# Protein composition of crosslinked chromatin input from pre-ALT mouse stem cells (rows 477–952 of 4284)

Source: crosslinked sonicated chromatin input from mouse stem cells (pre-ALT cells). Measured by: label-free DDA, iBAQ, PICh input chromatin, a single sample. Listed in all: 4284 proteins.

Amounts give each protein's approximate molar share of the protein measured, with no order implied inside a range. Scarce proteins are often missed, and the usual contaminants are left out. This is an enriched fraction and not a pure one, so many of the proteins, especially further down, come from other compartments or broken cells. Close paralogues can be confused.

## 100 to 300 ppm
gene	protein
Abcf2	ATP-binding cassette sub-family F member 2
Acp1	Low molecular weight phosphotyrosine protein phosphatase
Actc1/Actg2/Acta1/…	Actin, alpha cardiac muscle 1
Actr3	Actin-related protein 3
Adrm1	Proteasomal ubiquitin receptor ADRM1
Adsl	Adenylosuccinate lyase
Ahsa1	Activator of 90 kDa heat shock protein ATPase homolog 1
Aimp1	Aminoacyl tRNA synthase complex-interacting multifunctional protein 1
Aldh4a1	Delta-1-pyrroline-5-carboxylate dehydrogenase, mitochondrial
Alyref	THO complex subunit 4
Anxa11	Annexin A11
Anxa6	Annexin A6
Ap2b1	AP-2 complex subunit beta
Ap2m1	AP-2 complex subunit mu
Apex1	DNA repair nuclease/redox regulator APEX1
Arcn1	Coatomer subunit delta
Arglu1	Arginine and glutamate-rich protein 1
Atp1a1	Sodium/potassium-transporting ATPase subunit alpha-1
Atp5f1d	ATP synthase F(1) complex subunit delta, mitochondrial
Atp5f1e	ATP synthase F(1) complex subunit epsilon, mitochondrial
Atp5pf	ATP synthase peripheral stalk subunit F6, mitochondrial
Atp6v1a	V-type proton ATPase catalytic subunit A
Atp6v1b2	V-type proton ATPase subunit B, brain isoform
Bax	Apoptosis regulator BAX
Bcap31	B-cell receptor-associated protein 31
Bcat1	Branched-chain-amino-acid aminotransferase, cytosolic
Bsg	Basigin
Bst2	Bone marrow stromal antigen 2
Cad	Multifunctional protein CAD
Calu	Calumenin
Cand1	Cullin-associated NEDD8-dissociated protein 1
Canx	Calnexin
Capza1	F-actin-capping protein subunit alpha-1
Capzb	F-actin-capping protein subunit beta
Carm1	Histone-arginine methyltransferase CARM1
Cars1	Cysteine--tRNA ligase, cytoplasmic
Casp3	Caspase-3
Cd9	CD9 antigen
Cdc34	Ubiquitin-conjugating enzyme E2 R1
Cdh1	Cadherin-1
Cfdp1	Craniofacial development protein 1
Chmp1a	Charged multivesicular body protein 1a
Cisd1	CDGSH iron-sulfur domain-containing protein 1
Ckb	Creatine kinase B-type
Clic1	Chloride intracellular channel protein 1
Cops3	COP9 signalosome complex subunit 3
Cops4	COP9 signalosome complex subunit 4
Copz1	Coatomer subunit zeta-1
Cotl1	Coactosin-like protein
Cpsf6	Cleavage and polyadenylation specificity factor subunit 6
Cpsf7	Cleavage and polyadenylation specificity factor subunit 7
Crabp1	Cellular retinoic acid-binding protein 1
Cse1l	Exportin-2
Csnk2a1	Casein kinase II subunit alpha
Cth	Cystathionine gamma-lyase
Ctps1	CTP synthase 1
Cttn	Src substrate cortactin
Cul4b	Cullin-4B
Cycs	Cytochrome c, somatic
Dazap1	DAZ-associated protein 1
Dbi	Acyl-CoA-binding protein
Dcps	m7GpppX diphosphatase
Ddx1	ATP-dependent RNA helicase DDX1
Ddx17	Probable ATP-dependent RNA helicase DDX17
Ddx19a	ATP-dependent RNA helicase DDX19A
Denr	Density-regulated protein
Dhfr	Dihydrofolate reductase
Dhx15	ATP-dependent RNA helicase DHX15
Dnajc2	DnaJ homolog subfamily C member 2
Dpp3	Dipeptidyl peptidase 3
Dtymk	Thymidylate kinase
Dut	Deoxyuridine 5'-triphosphate nucleotidohydrolase
Ebna1bp2	Probable rRNA-processing protein EBP2
Eftud2	116 kDa U5 small nuclear ribonucleoprotein component
Ehd1	EH domain-containing protein 1
Eif2a	Eukaryotic translation initiation factor 2A
Eif3b	Eukaryotic translation initiation factor 3 subunit B
Eif3g	Eukaryotic translation initiation factor 3 subunit G
Eif3j1/Eif3j2	Eukaryotic translation initiation factor 3 subunit J-A
Eif3k	Eukaryotic translation initiation factor 3 subunit K
Eif4g1	Eukaryotic translation initiation factor 4 gamma 1
Eif5	Eukaryotic translation initiation factor 5
Eny2	Transcription and mRNA export factor ENY2
Eprs1	Bifunctional glutamate/proline--tRNA ligase
Etfa	Electron transfer flavoprotein subunit alpha, mitochondrial
Ewsr1	RNA-binding protein EWS
Ezr	Ezrin
Farsa	Phenylalanine--tRNA ligase alpha subunit
Fbl	rRNA 2'-O-methyltransferase fibrillarin
Fen1	Flap endonuclease 1
Fh	Fumarate hydratase, mitochondrial
Flna	Filamin-A
Ftl1	Ferritin light chain 1
G3bp1	Ras GTPase-activating protein-binding protein 1
G3bp2	Ras GTPase-activating protein-binding protein 2
G6pdx	Glucose-6-phosphate 1-dehydrogenase X
Gars1	Glycine--tRNA ligase
Glipr2	Golgi-associated plant pathogenesis-related protein 1
Glod4	Glyoxalase domain-containing protein 4
Gmfb	Glia maturation factor beta
Gng5	Guanine nucleotide-binding protein G(I)/G(S)/G(O) subunit gamma-5
Gpi	Glucose-6-phosphate isomerase
Gps1	COP9 signalosome complex subunit 1
Gpx4	Phospholipid hydroperoxide glutathione peroxidase GPX4
Grb2	Growth factor receptor-bound protein 2
Grhpr	Glyoxylate reductase/hydroxypyruvate reductase
Grk2	Beta-adrenergic receptor kinase 1
Gstp1	Glutathione S-transferase P 1
Gtf2a2	Transcription initiation factor IIA subunit 2
H2bc26/H2bu2/H2bc21	Histone H2B type 3-B
Hells	Lymphocyte-specific helicase
Hk2	Hexokinase-2
Hmgcs1	Hydroxymethylglutaryl-CoA synthase, cytoplasmic
Hnrnpdl	Heterogeneous nuclear ribonucleoprotein D-like
Hprt1	Hypoxanthine-guanine phosphoribosyltransferase
Hsd17b12	Very-long-chain 3-oxoacyl-CoA reductase
Hsph1	Heat shock protein 105 kDa
Iars1	Isoleucine--tRNA ligase, cytoplasmic
Ide	Insulin-degrading enzyme
Idh1	Isocitrate dehydrogenase [NADP] cytoplasmic
Idh2	Isocitrate dehydrogenase [NADP], mitochondrial
Igf2bp3	Insulin-like growth factor 2 mRNA-binding protein 3
Ilf2	Interleukin enhancer-binding factor 2
Impa2	Inositol monophosphatase 2
Impact	Protein IMPACT
Ipo5	Importin-5
Ist1	IST1 homolog
Isyna1	Inositol-3-phosphate synthase 1
Jpt2	Jupiter microtubule associated homolog 2
Khdrbs1	KH domain-containing, RNA-binding, signal transduction-associated protein 1
Larp4	La-related protein 4
Lars1	Leucine--tRNA ligase, cytoplasmic
Lgals1	Galectin-1
Lin7c	Protein lin-7 homolog C
Lman1	Protein ERGIC-53
Lman2	Vesicular integral-membrane protein VIP36
Lsm12	Protein LSM12
Luc7l2	Putative RNA-binding protein Luc7-like 2
Mapre1	Microtubule-associated protein RP/EB family member 1
Mars1	Methionine--tRNA ligase, cytoplasmic
Matr3	Matrin-3
Mcm2	DNA replication licensing factor MCM2
Mcm3	DNA replication licensing factor MCM3
Mcm6	DNA replication licensing factor MCM6
Mcm7	DNA replication licensing factor MCM7
Mov10	Putative helicase MOV-10
Mrps6	Small ribosomal subunit protein bS6m
Msh6	DNA mismatch repair protein Msh6
Naa50	N-alpha-acetyltransferase 50
Naca	Nascent polypeptide-associated complex subunit alpha, muscle-specific form
Nap1l4	Nucleosome assembly protein 1-like 4
Nars1	Asparagine--tRNA ligase, cytoplasmic
Ndufa13	NADH dehydrogenase [ubiquinone] 1 alpha subcomplex subunit 13
Ndufa2	NADH dehydrogenase [ubiquinone] 1 alpha subcomplex subunit 2
Ndufb3	NADH dehydrogenase [ubiquinone] 1 beta subcomplex subunit 3
Ndufs1	NADH-ubiquinone oxidoreductase 75 kDa subunit, mitochondrial
Ndufs7	NADH dehydrogenase [ubiquinone] iron-sulfur protein 7, mitochondrial
Nherf1	Na(+)/H(+) exchange regulatory cofactor NHE-RF1
Nip7	60S ribosome subunit biogenesis protein NIP7 homolog
Nob1	RNA-binding protein NOB1
Nol9	Polynucleotide 5'-hydroxyl-kinase NOL9
Nolc1	Nucleolar and coiled-body phosphoprotein 1
Nop56	Nucleolar protein 56
Nsf	Vesicle-fusing ATPase
Nsun2	RNA cytosine C(5)-methyltransferase NSUN2
Nudt5	ADP-sugar pyrophosphatase
Nufip2	FMR1-interacting protein NUFIP2
Pabpc4	Polyadenylate-binding protein
Pdap1	28 kDa heat- and acid-stable phosphoprotein
Pdcd5	Programmed cell death protein 5
Pdha1	Pyruvate dehydrogenase E1 component subunit alpha, somatic form, mitochondrial
Pdhb	Pyruvate dehydrogenase E1 component subunit beta, mitochondrial
Pdia4	Protein disulfide-isomerase A4
Pdlim1	PDZ and LIM domain protein 1
Pecr	Peroxisomal trans-2-enoyl-CoA reductase
Pfdn1	Prefoldin subunit 1
Pfdn2	Prefoldin subunit 2
Pfdn6	Prefoldin subunit 6
Pfkp	ATP-dependent 6-phosphofructokinase, platelet type
Pgrmc1	Membrane-associated progesterone receptor component 1
Pin4	Peptidyl-prolyl cis-trans isomerase NIMA-interacting 4
Polr2e	DNA-directed RNA polymerases I, II, and III subunit RPABC1
Pou5f1	POU domain, class 5, transcription factor 1
Ppat	Amidophosphoribosyltransferase
Ppih	Peptidyl-prolyl cis-trans isomerase H
Ppm1g	Protein phosphatase 1G
Ppp1ca	Serine/threonine-protein phosphatase PP1-alpha catalytic subunit
Ppp1cb	Serine/threonine-protein phosphatase PP1-beta catalytic subunit
Ppp2r2a	Serine/threonine-protein phosphatase 2A 55 kDa regulatory subunit B alpha isoform
Prep	Prolyl endopeptidase
Prkcsh	Glucosidase 2 subunit beta
Prmt5	Protein arginine N-methyltransferase 5
Prpf31	U4/U6 small nuclear ribonucleoprotein Prp31
Prpf8	Pre-mRNA-processing-splicing factor 8
Prps1	Ribose-phosphate pyrophosphokinase 1
Prpsap2	Phosphoribosyl pyrophosphate synthase-associated protein 2
Psmc4	26S proteasome regulatory subunit 6B
Psmc5	26S proteasome regulatory subunit 8
Psmd2	26S proteasome non-ATPase regulatory subunit 2
Psmd5	26S proteasome non-ATPase regulatory subunit 5
Psmd7	26S proteasome non-ATPase regulatory subunit 7
Psme2	Proteasome activator complex subunit 2
Psme3	Proteasome activator complex subunit 3
Psmg1	Proteasome assembly chaperone 1
Pspc1	Paraspeckle component 1
Psph	Phosphoserine phosphatase
Ptma	Prothymosin alpha
Puf60	Poly(U)-binding-splicing factor PUF60
Pura	Transcriptional activator protein Pur-alpha
Pycr2	Pyrroline-5-carboxylate reductase 2
Q9D937	Uncharacterized protein C11orf98 homolog
Rab5a	Ras-related protein Rab-5A
Rangap1	Ran GTPase-activating protein 1
Rbbp7	Histone-binding protein RBBP7
Rbm14	RNA-binding protein 14
Rbm39	RNA-binding protein 39
Rbpms2	RNA-binding protein with multiple splicing 2
Rcc1	Regulator of chromosome condensation
Rcc2	Protein RCC2
Rfc2	Replication factor C subunit 2
Rfc4	Replication factor C subunit 4
Rfc5	Replication factor C subunit 5
Rnps1	RNA-binding protein with serine-rich domain 1
Rpa1	Replication protein A 70 kDa DNA-binding subunit
Rpa2	Replication protein A 32 kDa subunit
Rpl19	Large ribosomal subunit protein eL19
Rpn1	Dolichyl-diphosphooligosaccharide--protein glycosyltransferase subunit 1
Rpn2	Dolichyl-diphosphooligosaccharide--protein glycosyltransferase subunit 2
Rps15	Small ribosomal subunit protein uS19
Rrm1	Ribonucleoside-diphosphate reductase large subunit
Rrm2	Ribonucleoside-diphosphate reductase subunit M2
Rsl1d1	Ribosomal L1 domain-containing protein 1
Rtcb	RNA-splicing ligase RtcB homolog
Sae1	SUMO-activating enzyme subunit 1
Sars1	Serine--tRNA ligase, cytoplasmic
Sbds	Ribosome maturation protein SBDS
Sdhb	Succinate dehydrogenase [ubiquinone] iron-sulfur subunit, mitochondrial
Septin1	Septin-1
Septin2	Septin-2
Septin7	Septin-7
Sf3a1	Splicing factor 3A subunit 1
Sf3a3	Splicing factor 3A subunit 3
Sf3b1	Splicing factor 3B subunit 1
Sgta	Small glutamine-rich tetratricopeptide repeat-containing protein alpha
Slc2a1	Solute carrier family 2, facilitated glucose transporter member 1
Slc3a2	Amino acid transporter heavy chain SLC3A2
Slk	STE20-like serine/threonine-protein kinase
Smarcc1	SWI/SNF complex subunit SMARCC1
Smc4	Structural maintenance of chromosomes protein 4
Snd1	Staphylococcal nuclease domain-containing protein 1
Snrnp200	U5 small nuclear ribonucleoprotein 200 kDa helicase
Snu13	NHP2-like protein 1
Snx5	Sorting nexin-5
Spag7	Sperm-associated antigen 7
Sptan1	Spectrin alpha chain, non-erythrocytic 1
Sptbn1	Spectrin beta chain, non-erythrocytic 1
Srsf9	Serine/arginine-rich splicing factor 9
Ssb	Lupus La protein homolog
Ssrp1	FACT complex subunit SSRP1
Suclg1	Succinate--CoA ligase [ADP/GDP-forming] subunit alpha, mitochondrial
Sumo1	Small ubiquitin-related modifier 1
Supt16h	FACT complex subunit SPT16
Syncrip	Heterogeneous nuclear ribonucleoprotein Q
Tbcb	Tubulin-folding cofactor B
Tcea1	Transcription elongation factor A protein 1
Tecr	Very-long-chain enoyl-CoA reductase
Tfrc	Transferrin receptor protein 1
Thop1	Thimet oligopeptidase
Tjp2	Tight junction protein 2
Tmem11	Transmembrane protein 11, mitochondrial
Tomm70	Mitochondrial import receptor subunit TOM70
Tpd52l2	Tumor protein D54
Tpr	Nucleoprotein TPR
Trim71	E3 ubiquitin-protein ligase TRIM71
Tuba4a	Tubulin alpha-4A chain
Txnrd1	Thioredoxin reductase 1, cytoplasmic
U2af2	Splicing factor U2AF 65 kDa subunit
Uba2	SUMO-activating enzyme subunit 2
Ube2i	SUMO-conjugating enzyme UBC9
Ubl4a	Ubiquitin-like protein 4A
Uchl1	Ubiquitin carboxyl-terminal hydrolase isozyme L1
Uchl3/Uchl4	Ubiquitin carboxyl-terminal hydrolase isozyme L3
Uchl5	Ubiquitin carboxyl-terminal hydrolase isozyme L5
Umps	Uridine 5'-monophosphate synthase
Upp1	Uridine phosphorylase 1
Usp14	Ubiquitin carboxyl-terminal hydrolase 14
Usp7	Ubiquitin carboxyl-terminal hydrolase 7
Utf1	Undifferentiated embryonic cell transcription factor 1
Vapa	Vesicle-associated membrane protein-associated protein A
Vars1	Valine--tRNA ligase
Vdac3	Non-selective voltage-gated ion channel VDAC3
Vps25	Vacuolar protein-sorting-associated protein 25
Vps29	Vacuolar protein sorting-associated protein 29
Vps35	Vacuolar protein sorting-associated protein 35
Xpo1	Exportin-1
Ybx3	Y-box-binding protein 3

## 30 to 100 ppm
gene name	protein name
2700097O09Rik	RIKEN cDNA 2700097O09 gene
Anln	Anillin
Ap1g1	AP-1 complex subunit gamma-1
Apoe	Apolipoprotein E
Arpc2	Actin-related protein 2/3 complex subunit 2
Atp2a2	Sarcoplasmic/endoplasmic reticulum calcium ATPase 2
Bag6	Large proline-rich protein BAG6
Bcat2	Branched-chain-amino-acid aminotransferase, mitochondrial
Blmh	Bleomycin hydrolase
Bnip1	Vesicle transport protein SEC20
Bpnt1	3'(2'),5'-bisphosphate nucleotidase 1
Bzw2	eIF5-mimic protein 1
Cdc37	Hsp90 co-chaperone Cdc37
Cdk9	Cyclin-dependent kinase 9
Cenpv	Centromere protein V
Chmp2a	Charged multivesicular body protein 2a
Clint1	Clathrin interactor 1
Clpp	ATP-dependent Clp protease proteolytic subunit, mitochondrial
Cmpk1	UMP-CMP kinase
Cnbp	CCHC-type zinc finger nucleic acid binding protein
Cndp2	Cytosolic non-specific dipeptidase
Cnpy2	Protein canopy homolog 2
Copa	Coatomer subunit alpha
Coro1c	Coronin-1C
Cox5a	Cytochrome c oxidase subunit 5A, mitochondrial
Cox5b	Cytochrome c oxidase subunit 5B, mitochondrial
Csde1	Cold shock domain-containing protein E1
Cwc15	Spliceosome-associated protein CWC15 homolog
Dad1	Dolichyl-diphosphooligosaccharide--protein glycosyltransferase subunit DAD1
Dctn3	Dynactin subunit 3
Ddah2	Putative hydrolase DDAH2
Ddi2	Protein DDI1 homolog 2
Ddx46	Probable ATP-dependent RNA helicase DDX46
Dld	Dihydrolipoyl dehydrogenase, mitochondrial
Dppa3	Developmental pluripotency-associated protein 3
Dynlrb1	Dynein light chain roadblock-type 1
Eif2s3y	Eukaryotic translation initiation factor 2 subunit 3, Y-linked
Eif4b	Eukaryotic translation initiation factor 4B
Eif5b	Eukaryotic translation initiation factor 5B
Emd	Emerin
Enah	Protein enabled homolog
Erp29	Endoplasmic reticulum resident protein 29
Erp44	Endoplasmic reticulum resident protein 44
Exosc6	Exosome complex component MTR3
Flnb	Filamin-B
Fubp3	Far upstream element (FUSE) binding protein 3
Gabarapl2	Gamma-aminobutyric acid receptor-associated protein-like 2
Ganab	Neutral alpha-glucosidase AB
Gatad2a	Transcriptional repressor p66 alpha
Gemin5	Gem-associated protein 5
Glrx3	Glutaredoxin-3
Gmps	GMP synthase [glutamine-hydrolyzing]
Gnas	Guanine nucleotide-binding protein G(s) subunit alpha isoforms XLas
Gsr	Glutathione reductase, mitochondrial
Hadha	Trifunctional enzyme subunit alpha, mitochondrial
Hadhb	Trifunctional enzyme subunit beta, mitochondrial
Hat1	Histone acetyltransferase type B catalytic subunit
Hdac6	Protein deacetylase HDAC6
Hmgn1	Non-histone chromosomal protein HMG-14
Hnrnpul2	Heterogeneous nuclear ribonucleoprotein U-like protein 2
Hsd17b4	Peroxisomal multifunctional enzyme type 2
Hspbap1	HSPB1-associated protein 1
Igf2bp2	Insulin-like growth factor 2 mRNA-binding protein 2
Ilf3	Interleukin enhancer-binding factor 3
Ipo7	Importin-7
Itgb1	Integrin beta-1
Kif11	Kinesin-like protein KIF11
Kif2c	Kinesin-like protein KIF2C
Kpna3	Importin subunit alpha-4
Lmna	Prelamin-A/C
Lmnb2	Lamin-B2
Lrpprc	Leucine-rich PPR motif-containing protein, mitochondrial
Mad2l1	Mitotic spindle assembly checkpoint protein MAD2A
Max	Protein max
Mcm4	DNA replication licensing factor MCM4
Mpdu1	Mannose-P-dolichol utilization defect 1 protein
Mrfap1	MORF4 family-associated protein 1
Mri1	Methylthioribose-1-phosphate isomerase
Mrpl20	Large ribosomal subunit protein bL20m
Mrpl21	Large ribosomal subunit protein bL21m
Mrpl22	Large ribosomal subunit protein uL22m
Mrpl41	Large ribosomal subunit protein mL41
Mrpl46	Large ribosomal subunit protein mL46
Mrpl58	Large ribosomal subunit protein mL62
Mrps21	Small ribosomal subunit protein bS21m
Mrps23	Small ribosomal subunit protein mS23
Mrto4	mRNA turnover protein 4 homolog
Mtap	S-methyl-5'-thioadenosine phosphorylase
Mtch2	Mitochondrial carrier homolog 2
Mthfd1l	Monofunctional C1-tetrahydrofolate synthase, mitochondrial
Naa15	N-alpha-acetyltransferase 15, NatA auxiliary subunit
Nop10	H/ACA ribonucleoprotein complex subunit 3
Nt5dc2	5'-nucleotidase domain containing 2
Nubp2	Cytosolic Fe-S cluster assembly factor NUBP2
Nudt21	Cleavage and polyadenylation specificity factor subunit 5
Oat	Ornithine aminotransferase, mitochondrial
Ogdh	2-oxoglutarate dehydrogenase complex component E1
Ogt	UDP-N-acetylglucosamine--peptide N-acetylglucosaminyltransferase 110 kDa subunit
Ola1	Obg-like ATPase 1
Otub1	Ubiquitin thioesterase OTUB1
Pbdc1	Protein PBDC1
Pcnp	PEST proteolytic signal-containing nuclear protein
Pdcd7	Programmed cell death protein 7
Pfas	Phosphoribosylformylglycinamidine synthase
Pgam5	Serine/threonine-protein phosphatase PGAM5, mitochondrial
Pgls	6-phosphogluconolactonase
Plaa	Phospholipase A-2-activating protein
Plpbp	Pyridoxal phosphate homeostasis protein
Pml	Protein PML
Pmm1	Phosphomannomutase 1
Pmpca	Mitochondrial-processing peptidase subunit alpha
Polr1c	DNA-directed RNA polymerases I and III subunit RPAC1
Polr2c	DNA-directed RNA polymerase II subunit RPB3
Ppp1r2	Protein phosphatase inhibitor 2
Ppp1r7	Protein phosphatase 1 regulatory subunit 7
Ppp2cb/Ppp2ca	Serine/threonine-protein phosphatase 2A catalytic subunit beta isoform
Psmc6	26S proteasome regulatory subunit 10B
Psmd1	26S proteasome non-ATPase regulatory subunit 1
Psmd4	26S proteasome non-ATPase regulatory subunit 4
Psmd9	26S proteasome non-ATPase regulatory subunit 9
Psme1	Proteasome activator complex subunit 1
Qars1	Glutamine--tRNA ligase
Qdpr	Dihydropteridine reductase
Rab10	Ras-related protein Rab-10
Rab14	Ras-related protein Rab-14
Rab2a/Rab2b	Ras-related protein Rab-2A
Rbm17	Splicing factor 45
Rbpms	RNA-binding protein with multiple splicing
Rnf2	E3 ubiquitin-protein ligase RING2
Rnh1	Ribonuclease inhibitor
Rtn4	Reticulon-4
Rwdd1	RWD domain-containing protein 1
Sec11a	Signal peptidase complex catalytic subunit SEC11A
Senp3	Sentrin-specific protease 3
Septin9	Septin-9
Sf3b2	Splicing factor 3B subunit 2
Sf3b4	Splicing factor 3B subunit 4
Sf3b6	Splicing factor 3B subunit 6
Slc25a13	Electrogenic aspartate/glutamate antiporter SLC25A13, mitochondrial
Slc25a3	Solute carrier family 25 member 3
Smarcd1	SWI/SNF-related matrix-associated actin-dependent regulator of chromatin subfamily D member 1
Smc3	Structural maintenance of chromosomes protein 3
Smndc1	Survival of motor neuron-related-splicing factor 30
Snrnp40	U5 small nuclear ribonucleoprotein 40 kDa protein
Snrpd1	Small nuclear ribonucleoprotein Sm D1
Snx2	Sorting nexin-2
Sod2	Superoxide dismutase [Mn], mitochondrial
Srp68	Signal recognition particle subunit SRP68
Strap	Serine-threonine kinase receptor-associated protein
Stt3a	Dolichyl-diphosphooligosaccharide--protein glycosyltransferase subunit STT3A
Sucla2	Succinate--CoA ligase [ADP-forming] subunit beta, mitochondrial
Suclg2	Succinate--CoA ligase [GDP-forming] subunit beta, mitochondrial
Supt4h1b/Supt4h1a	Transcription elongation factor SPT4-B
Supt5h	Transcription elongation factor SPT5
Tfg	TFG protein
Tial1	Nucleolysin TIAR
Timm50	Mitochondrial import inner membrane translocase subunit TIM50
Tma16	Translation machinery-associated protein 16
Tpd52	Tumor protein D52
Tpt1	Translationally-controlled tumor protein
Tra2a	Transformer-2 protein homolog alpha
Trmt112	Multifunctional methyltransferase subunit TRM112-like protein
Tubb2b	Tubulin beta-2B chain
Tubb6	Tubulin beta-6 chain
Twf1	Twinfilin-1
Txnl1	Thioredoxin-like protein 1
Ubap2	Ubiquitin-associated protein 2
Ubap2l	Ubiquitin-associated protein 2-like
Ubfd1	Ubiquitin domain-containing protein UBFD1
Ubxn1	UBX domain-containing protein 1
Upf1	Regulator of nonsense transcripts 1
Usp5	Ubiquitin carboxyl-terminal hydrolase 5
Vat1	Synaptic vesicle membrane protein VAT-1 homolog
Vcl	Vinculin
Wdr18	WD repeat-containing protein 18
Wdr77	Methylosome protein WDR77
Xpo7	Exportin-7
Ykt6	Synaptobrevin homolog YKT6
Zbtb8os	Protein archease
Zwint	Outer kinetochore KNL1 complex subunit ZWINT